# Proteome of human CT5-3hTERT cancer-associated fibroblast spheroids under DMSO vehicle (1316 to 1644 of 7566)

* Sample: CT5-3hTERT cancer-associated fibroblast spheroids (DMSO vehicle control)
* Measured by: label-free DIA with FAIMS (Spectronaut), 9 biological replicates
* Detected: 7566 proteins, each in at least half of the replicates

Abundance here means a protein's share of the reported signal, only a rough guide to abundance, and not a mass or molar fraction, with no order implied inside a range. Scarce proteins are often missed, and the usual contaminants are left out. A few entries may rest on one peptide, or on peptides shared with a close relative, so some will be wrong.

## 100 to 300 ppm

| Gene | Description |
| --- | --- |
| ABCC1 | Multidrug resistance-associated protein 1 |
| ABCF2 | ATP-binding cassette sub-family F member 2 |
| ACADSB | Short/branched chain specific acyl-CoA dehydrogenase, mitochondrial |
| ANO10 | Anoctamin-10 |
| ATP6V1H | V-type proton ATPase subunit H |
| CACNA2D1 | Voltage-dependent calcium channel subunit alpha-2/delta-1 |
| CEMIP | Cell migration-inducing and hyaluronan-binding protein |
| CHD4 | Chromodomain-helicase-DNA-binding protein 4 |
| CUL4B | Cullin-4B |
| CYP51A1 | Lanosterol 14-alpha demethylase |
| CZIB | CXXC motif containing zinc binding protein |
| DBNL | Drebrin-like protein |
| DYNC1LI2 | Cytoplasmic dynein 1 light intermediate chain 2 |
| EIF2B5 | Translation initiation factor eIF2B subunit epsilon |
| EMC1 | ER membrane protein complex subunit 1 |
| EMC7 | Endoplasmic reticulum membrane protein complex subunit 7 |
| ENSEMBL:ENSBTAP00000024146 | taurus) similar to alpha-2-macroglobulin isoform 1 |
| FAU | Ubiquitin-like FUBI-ribosomal protein eS30 fusion protein |
| GSS | Glutathione synthetase |
| H2AC21 | Histone H2A type 2-B |
| HACD3 | Very-long-chain (3R)-3-hydroxyacyl-CoA dehydratase 3 |
| KYAT3 | Kynurenine--oxoglutarate transaminase 3 |
| LAMB3 | Laminin subunit beta-3 |
| MAGOH | Protein mago nashi homolog |
| MAP1LC3B2/MAP1LC3B | Microtubule-associated protein 1 light chain 3 beta 2 |
| MBOAT7 | Membrane-bound acylglycerophosphatidylinositol O-acyltransferase MBOAT7 |
| MRPL19 | Large ribosomal subunit protein bL19m |
| MRPL58 | Large ribosomal subunit protein mL62 |
| NAB2 | NGFI-A-binding protein 2 |
| NID1 | Nidogen-1 |
| NPTN | Neuroplastin |
| NRDC | Nardilysin |
| P4HA2 | Prolyl 4-hydroxylase subunit alpha-2 |
| PCNP | PEST proteolytic signal-containing nuclear protein |
| PELP1 | Proline-, glutamic acid- and leucine-rich protein 1 |
| PITPNB | Phosphatidylinositol transfer protein beta isoform |
| PLOD3 | Multifunctional procollagen lysine hydroxylase and glycosyltransferase LH3 |
| POLR2B | DNA-directed RNA polymerase II subunit RPB2 |
| PPP1R7 | Protein phosphatase 1 regulatory subunit 7 |
| PREP | Prolyl endopeptidase |
| PRPF40A | Pre-mRNA-processing factor 40 homolog A |
| PRRC1 | Protein PRRC1 |
| PTPA | Serine/threonine-protein phosphatase 2A activator |
| PYGB | Glycogen phosphorylase, brain form |
| RPL36A | Large ribosomal subunit protein eL42 |
| RPL36AL | Ribosomal protein eL42-like |
| SCRN1 | Secernin-1 |
| SEPHS1 | Selenide, water dikinase 1 |
| SH3GL1 | Endophilin-A2 |
| SLC25A4 | ADP/ATP translocase 1 |
| SNRPF | Small nuclear ribonucleoprotein F |
| SNX6 | Sorting nexin-6 |
| SON | Protein SON |
| SPR | Sepiapterin reductase |
| STAT3 | Signal transducer and activator of transcription 3 |
| SVIL | Supervillin |
| TBCB | Tubulin-folding cofactor B |
| THYN1 | Thymocyte nuclear protein 1 |
| TRIOBP | TRIO and F-actin-binding protein |
| TUBA3C/TUBA3D | Tubulin alpha-3C chain |
| TWF2 | Twinfilin-2 |
| VASP | Vasodilator-stimulated phosphoprotein |
| VPS13C | Intermembrane lipid transfer protein VPS13C |
| WDR18 | WD repeat-containing protein 18 |
| WDR77 | Methylosome protein WDR77 |
| XPNPEP3 | Xaa-Pro aminopeptidase 3 |

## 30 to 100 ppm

| Gene name | Protein name |
| --- | --- |
| ABCD3 | ATP-binding cassette sub-family D member 3 |
| ACAD8 | Isobutyryl-CoA dehydrogenase, mitochondrial |
| ACAT2 | Acetyl-CoA acetyltransferase, cytosolic |
| ACSL1 | Long-chain-fatty-acid--CoA ligase 1 |
| ACTL6A | Actin-like protein 6A |
| ADAM10 | Disintegrin and metalloproteinase domain-containing protein 10 |
| AGRN | Agrin |
| AIMP1 | Aminoacyl tRNA synthase complex-interacting multifunctional protein 1 |
| ALDH1B1 | Aldehyde dehydrogenase X, mitochondrial |
| AP1S2 | AP-1 complex subunit sigma-2 |
| AP3D1 | AP-3 complex subunit delta-1 |
| AP3M1 | AP-3 complex subunit mu-1 |
| APOE | Apolipoprotein E |
| APPL1 | DCC-interacting protein 13-alpha |
| ARFIP1 | Arfaptin-1 |
| ARHGEF2 | Rho guanine nucleotide exchange factor 2 |
| ARMCX3 | Armadillo repeat-containing X-linked protein 3 |
| ARPC1A | Actin-related protein 2/3 complex subunit 1A |
| ARPC5L | Actin-related protein 2/3 complex subunit 5-like protein |
| BAG2 | BAG family molecular chaperone regulator 2 |
| CASP4 | Caspase-4 |
| CBR3 | Carbonyl reductase [NADPH] 3 |
| CCDC124 | Coiled-coil domain-containing protein 124 |
| CD109 | CD109 antigen |
| CEBPB | CCAAT/enhancer-binding protein beta |
| CIAPIN1 | Anamorsin |
| CISD2 | CDGSH iron-sulfur domain-containing protein 2 |
| CLCN7 | H(+)/Cl(-) exchange transporter 7 |
| CLINT1 | Clathrin interactor 1 |
| CNTNAP5 | Contactin-associated protein-like 5 |
| COL4A2 | Collagen alpha-2(IV) chain |
| COX7A2 | Cytochrome c oxidase subunit 7A2, mitochondrial |
| CPSF6 | Cleavage and polyadenylation specificity factor subunit 6 |
| CPSF7 | Cleavage and polyadenylation specificity factor subunit 7 |
| CPT2 | Carnitine O-palmitoyltransferase 2, mitochondrial |
| CRK | Adapter molecule crk |
| CSNK1A1 | Casein kinase I isoform alpha |
| CSTF1 | Cleavage stimulation factor subunit 1 |
| CTBP2 | C-terminal-binding protein 2 |
| CUL1 | Cullin-1 |
| CUL2 | Cullin-2 |
| CUL5 | Cullin-5 |
| CYP27A1 | Sterol 26-hydroxylase, mitochondrial |
| DBN1 | Drebrin |
| DCPS | m7GpppX diphosphatase |
| DCTN1 | Dynactin subunit 1 |
| DCTN4 | Dynactin subunit 4 |
| DDX23 | Probable ATP-dependent RNA helicase DDX23 |
| DDX42 | ATP-dependent RNA helicase DDX42 |
| DHRS4 | Dehydrogenase/reductase SDR family member 4 |
| DLG1 | Disks large homolog 1 |
| DNPEP | Aspartyl aminopeptidase |
| DYNC1I2 | Cytoplasmic dynein 1 intermediate chain 2 |
| EBP | 3-beta-hydroxysteroid-Delta(8),Delta(7)-isomerase |
| ECHDC1 | Ethylmalonyl-CoA decarboxylase |
| ECPAS | Proteasome adapter and scaffold protein ECM29 |
| EDC4 | Enhancer of mRNA-decapping protein 4 |
| EEA1 | Early endosome antigen 1 |
| EIF2B3 | Translation initiation factor eIF2B subunit gamma |
| EIF4G2 | Eukaryotic translation initiation factor 4 gamma 2 |
| EMC2 | ER membrane protein complex subunit 2 |
| EOGT | EGF domain-specific O-linked N-acetylglucosamine transferase |
| ERAP2 | Endoplasmic reticulum aminopeptidase 2 |
| EWSR1 | RNA-binding protein EWS |
| EZR | Ezrin |
| FAHD1 | Oxaloacetate tautomerase FAHD1, mitochondrial |
| FDPS | Farnesyl pyrophosphate synthase |
| FKBP5 | Peptidyl-prolyl cis-trans isomerase FKBP5 |
| FOXK1 | Forkhead box protein K1 |
| FUNDC2 | FUN14 domain-containing protein 2 |
| GCDH | Glutaryl-CoA dehydrogenase, mitochondrial |
| GLRX3 | Glutaredoxin-3 |
| GMPPB | Mannose-1-phosphate guanylyltransferase catalytic subunit beta |
| GNA13 | Guanine nucleotide-binding protein subunit alpha-13 |
| GOLGB1 | Golgin subfamily B member 1 |
| GOPC | Golgi-associated PDZ and coiled-coil motif-containing protein |
| GPS1 | COP9 signalosome complex subunit 1 |
| GPX1 | Glutathione peroxidase 1 |
| GRB2 | Growth factor receptor-bound protein 2 |
| GTF2F2 | General transcription factor IIF subunit 2 |
| GYG1 | Glycogenin-1 |
| HAGH | Hydroxyacylglutathione hydrolase, mitochondrial |
| HGF | Hepatocyte growth factor |
| HSD17B12 | Very-long-chain 3-oxoacyl-CoA reductase |
| HUWE1 | E3 ubiquitin-protein ligase HUWE1 |
| IST1 | IST1 homolog |
| KANK2 | KN motif and ankyrin repeat domain-containing protein 2 |
| LACTB2 | Endoribonuclease LACTB2 |
| LAMA4 | Laminin subunit alpha-4 |
| LARP1 | La-related protein 1 |
| LARP7 | La-related protein 7 |
| LMF2 | Lipase maturation factor 2 |
| LMO7 | LIM domain only protein 7 |
| LNPEP | Leucyl-cystinyl aminopeptidase |
| LPP | Lipoma-preferred partner |
| LRBA | Lipopolysaccharide-responsive and beige-like anchor protein |
| LSM6 | U6 snRNA-associated Sm-like protein LSm6 |
| LTBP1 | Latent-transforming growth factor beta-binding protein 1 |
| MAGEC1 | Melanoma-associated antigen C1 |
| MAGED2 | Melanoma-associated antigen D2 |
| MANF | Mesencephalic astrocyte-derived neurotrophic factor |
| MAP1S | Microtubule-associated protein 1S |
| MBNL1 | Muscleblind-like protein 1 |
| MEIS2 | Homeobox protein Meis2 |
| MESD | LRP chaperone MESD |
| MPG | DNA-3-methyladenine glycosylase |
| MRPL16 | Large ribosomal subunit protein uL16m |
| MRPL17 | Large ribosomal subunit protein bL17m |
| MRPL43 | Large ribosomal subunit protein mL43 |
| MRPS16 | Small ribosomal subunit protein bS16m |
| MRPS2 | Small ribosomal subunit protein uS2m |
| MRPS23 | Small ribosomal subunit protein mS23 |
| MT-ND2 | NADH-ubiquinone oxidoreductase chain 2 |
| MTCH1 | Mitochondrial carrier homolog 1 |
| MYO6 | Unconventional myosin-VI |
| NAA25 | N-alpha-acetyltransferase 25, NatB auxiliary subunit |
| NAA50 | N-alpha-acetyltransferase 50 |
| NAE1 | NEDD8-activating enzyme E1 regulatory subunit |
| NAGLU | Alpha-N-acetylglucosaminidase |
| NAPRT | Nicotinate phosphoribosyltransferase |
| NCKAP1 | Nck-associated protein 1 |
| NDUFAF2 | NADH dehydrogenase [ubiquinone] 1 alpha subcomplex assembly factor 2 |
| NDUFB11 | NADH dehydrogenase [ubiquinone] 1 beta subcomplex subunit 11, mitochondrial |
| NDUFS4 | NADH dehydrogenase [ubiquinone] iron-sulfur protein 4, mitochondrial |
| NFIX | Nuclear factor 1 X-type |
| NFKB1 | Nuclear factor NF-kappa-B p105 subunit |
| NHP2 | H/ACA ribonucleoprotein complex subunit 2 |
| NID2 | Nidogen-2 |
| NIPSNAP1 | Protein NipSnap homolog 1 |
| NOLC1 | Nucleolar and coiled-body phosphoprotein 1 |
| NOP2 | 28S rRNA (cytosine(4447)-C(5))-methyltransferase |
| NSD3 | Histone-lysine N-methyltransferase NSD3 |
| NSDHL | Sterol-4-alpha-carboxylate 3-dehydrogenase, decarboxylating |
| NUDT5 | ADP-sugar pyrophosphatase |
| NUP155 | Nuclear pore complex protein Nup155 |
| NUP160 | Nuclear pore complex protein Nup160 |
| NUP54 | Nucleoporin p54 |
| NUP85 | Nuclear pore complex protein Nup85 |
| OPA1 | Dynamin-like GTPase OPA1, mitochondrial |
| OSBP | Oxysterol-binding protein 1 |
| PABPN1 | Polyadenylate-binding protein 2 |
| PARP1 | Poly [ADP-ribose] polymerase 1 |
| PARVB | Beta-parvin |
| PCCB | Propionyl-CoA carboxylase beta chain, mitochondrial |
| PDP1 | [Pyruvate dehydrogenase [acetyl-transferring]]-phosphatase 1, mitochondrial |
| PFAS | Phosphoribosylformylglycinamidine synthase |
| PGM3 | Phosphoacetylglucosamine mutase |
| PHF5A | PHD finger-like domain-containing protein 5A |
| PHLDB1 | Pleckstrin homology-like domain family B member 1 |
| PIN1 | Peptidyl-prolyl cis-trans isomerase NIMA-interacting 1 |
| PLSCR3 | Phospholipid scramblase 3 |
| PNPLA6 | Patatin-like phospholipase domain-containing protein 6 |
| PON2 | Serum paraoxonase/arylesterase 2 |
| PPID | Peptidyl-prolyl cis-trans isomerase D |
| PPP1R18 | Phostensin |
| PQBP1 | Polyglutamine-binding protein 1 |
| PREB | Guanine nucleotide-exchange factor SEC12 |
| PRKAA1 | 5'-AMP-activated protein kinase catalytic subunit alpha-1 |
| PRKRA | Interferon-inducible double-stranded RNA-dependent protein kinase activator A |
| PRPF31 | U4/U6 small nuclear ribonucleoprotein Prp31 |
| PRPF6 | Pre-mRNA-processing factor 6 |
| PRPS1 | Ribose-phosphate pyrophosphokinase 1 |
| PSAT1 | Phosphoserine aminotransferase |
| PSMB8 | Proteasome subunit beta type-8 |
| PSMB9 | Proteasome subunit beta type-9 |
| PSME3 | Proteasome activator complex subunit 3 |
| PTAR1 | Protein prenyltransferase alpha subunit repeat-containing protein 1 |
| PTCD3 | Small ribosomal subunit protein mS39 |
| PTGES3 | Prostaglandin E synthase 3 |
| PURA | Transcriptional activator protein Pur-alpha |
| PXDN | Peroxidasin homolog |
| RAB21 | Ras-related protein Rab-21 |
| RAB3GAP2 | Rab3 GTPase-activating protein non-catalytic subunit |
| RAD50 | DNA repair protein RAD50 |
| RALA | Ras-related protein Ral-A |
| RBM12 | RNA-binding protein 12 |
| RBM4 | RNA-binding protein 4 |
| RBM8A | RNA-binding protein 8A |
| RDH11 | Retinol dehydrogenase 11 |
| RDH14 | Retinol dehydrogenase 14 |
| RHOT2 | Mitochondrial Rho GTPase 2 |
| RNMT | mRNA cap guanine-N(7) methyltransferase |
| RPP30 | Ribonuclease P protein subunit p30 |
| RRAGB | Ras-related GTP-binding protein B |
| RRAGC | Ras-related GTP-binding protein C |
| RRAS | Ras-related protein R-Ras |
| RRP9 | U3 small nucleolar RNA-interacting protein 2 |
| RTCA | RNA 3'-terminal phosphate cyclase |
| RTN3 | Reticulon-3 |
| SARS1 | Serine--tRNA ligase, cytoplasmic |
| SCAMP3 | Secretory carrier-associated membrane protein 3 |
| SEC16A | Protein transport protein Sec16A |
| SEPTIN8 | Septin-8 |
| SERBP1 | SERPINE1 mRNA-binding protein 1 |
| SHPRH | E3 ubiquitin-protein ligase SHPRH |
| SKIC8 | Superkiller complex protein 8 |
| SLC12A4 | Solute carrier family 12 member 4 |
| SLC14A1 | Urea transporter 1 |
| SLC25A15 | Mitochondrial ornithine transporter 1 |
| SLC25A20 | Mitochondrial carnitine/acylcarnitine carrier protein |
| SLC35B2 | Adenosine 3'-phospho 5'-phosphosulfate transporter 1 |
| SMARCA5 | SWI/SNF-related matrix-associated actin-dependent regulator of chromatin subfamily A member 5 |
| SMC3 | Structural maintenance of chromosomes protein 3 |
| SNRNP40 | U5 small nuclear ribonucleoprotein 40 kDa protein |
| SNW1 | SNW domain-containing protein 1 |
| SNX5 | Sorting nexin-5 |
| SOD1 | Superoxide dismutase [Cu-Zn] |
| SQSTM1 | Sequestosome-1 |
| SRP72 | Signal recognition particle subunit SRP72 |
| SRPRB | Signal recognition particle receptor subunit beta |
| STK25 | Serine/threonine-protein kinase 25 |
| STMN1 | Stathmin |
| STOML2 | Stomatin-like protein 2, mitochondrial |
| STT3B | Dolichyl-diphosphooligosaccharide--protein glycosyltransferase subunit STT3B |
| STX12 | Syntaxin-12 |
| SUCLG1 | Succinate--CoA ligase [ADP/GDP-forming] subunit alpha, mitochondrial |
| SUMF2 | Inactive C-alpha-formylglycine-generating enzyme 2 |
| SUN1 | SUN domain-containing protein 1 |
| TACC1 | Transforming acidic coiled-coil-containing protein 1 |
| TAPBP | Tapasin |
| TARDBP | TAR DNA-binding protein 43 |
| TBXAS1 | Thromboxane-A synthase |
| TCIRG1 | V-type proton ATPase 116 kDa subunit a 3 |
| TIAL1 | Nucleolysin TIAR |
| TICAM2/TMED7 | TIR domain-containing adapter molecule 2 |
| TM9SF4 | Transmembrane 9 superfamily member 4 |
| TMED5 | Transmembrane emp24 domain-containing protein 5 |
| TMEM30A | Cell cycle control protein 50A |
| TMOD3 | Tropomodulin-3 |
| TOMM40 | Mitochondrial import receptor subunit TOM40 homolog |
| TPBG | Trophoblast glycoprotein |
| TPP2 | Tripeptidyl-peptidase 2 |
| TRIP12 | E3 ubiquitin-protein ligase TRIP12 |
| TSFM | Elongation factor Ts, mitochondrial |
| TSN | Translin |
| TUBA4A | Tubulin alpha-4A chain |
| TXLNA | Alpha-taxilin |
| UAP1 | UDP-N-acetylhexosamine pyrophosphorylase |
| UBAP2L | Ubiquitin-associated protein 2-like |
| UBE2M | NEDD8-conjugating enzyme Ubc12 |
| UBE2Z | Ubiquitin-conjugating enzyme E2 Z |
| UBQLN1 | Ubiquilin-1 |
| UBR4 | E3 ubiquitin-protein ligase UBR4 |
| UBTF | Nucleolar transcription factor 1 |
| UFD1 | Ubiquitin recognition factor in ER-associated degradation protein 1 |
| UGT1A8 | UDP-glucuronosyltransferase 1A8 |
| USP7 | Ubiquitin carboxyl-terminal hydrolase 7 |
| USP9X | Ubiquitin carboxyl-terminal hydrolase 9X |
| VAC14 | Protein VAC14 homolog |
| VAPB | Vesicle-associated membrane protein-associated protein B/C |
| VAT1 | Synaptic vesicle membrane protein VAT-1 homolog |
| VCAN | Versican core protein |
| VPS18 | Vacuolar protein sorting-associated protein 18 homolog |
| VPS29 | Vacuolar protein sorting-associated protein 29 |
| VTA1 | Vacuolar protein sorting-associated protein VTA1 homolog |
| WASHC5 | WASH complex subunit 5 |
| WDR43 | WD repeat-containing protein 43 |
| WNT5A | Protein Wnt-5a |
| XPO7 | Exportin-7 |
| YES1 | Tyrosine-protein kinase Yes |
| YKT6 | Synaptobrevin homolog YKT6 |
| YLPM1 | YLP motif-containing protein 1 |
| ZNF326 | DBIRD complex subunit ZNF326 |